Bos taurus BLVRB – Flavin reductase (NADPH) [P52556]

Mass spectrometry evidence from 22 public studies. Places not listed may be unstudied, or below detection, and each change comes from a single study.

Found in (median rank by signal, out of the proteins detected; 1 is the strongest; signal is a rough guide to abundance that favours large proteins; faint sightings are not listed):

skeletal muscle: #120 of 940 (1 study)
kidney: #320 of 5200 (1 study)
rumen epithelium: #350 of 3000 (1 study)
endometrial epithelial cells: #270 of 1700 (1 study)
arcuate nucleus: #440 of 4300 (1 study)
longissimus thoracis muscle: #190 of 600 (1 study)
blood serum: #170 of 400 (1 study)
cumulus cells: #390 of 2100 (1 study)
corpus luteum: #370 of 1700 (1 study)
testis: #680 of 4400 (1 study)
anterior pituitary: #670 of 3800 (1 study)
liver: #300 of 720 (1 study)
MDBK cells (Bos taurus with Caprine alphaherpesvirus 1): #660 of 3100 (1 study)
MDBK cells: #660 of 3100 (1 study)
cerebral cortex: #420 of 1200 (1 study)
vitreous humor: #440 of 1200 (1 study)
rumen wall: #320 of 560 (1 study)
milk somatic cells: #570 of 1500 (1 study)
submandibular gland: #920 of 3100 (1 study)
granulosa cells: #1500 of 4100 (1 study)
myoblasts: #1800 of 4800 (1 study)

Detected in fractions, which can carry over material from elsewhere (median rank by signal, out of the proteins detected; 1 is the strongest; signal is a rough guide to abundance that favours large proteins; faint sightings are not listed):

uterine fluid, extracellular vesicles: #120 of 2100 (1 study)
vitreous humor, extracellular vesicles: #250 of 970 (1 study)
heart, mitochondria: #690 of 3500 (1 study)

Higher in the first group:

estrous cycle day 8-12 vs day 5-7, in corpus luteum of German Fleckvieh dairy cows: 1.7× (n=8)
heat inactivation after EV depletion vs no heat inactivation, in small extracellular vesicles isolated by ultracentrifugation from foetal bovine serum: 4.4× (n=3)
heat inactivation after EV depletion vs heat inactivation before EV depletion, in small extracellular vesicles isolated by ultracentrifugation from foetal bovine serum: 2.5× (n=3)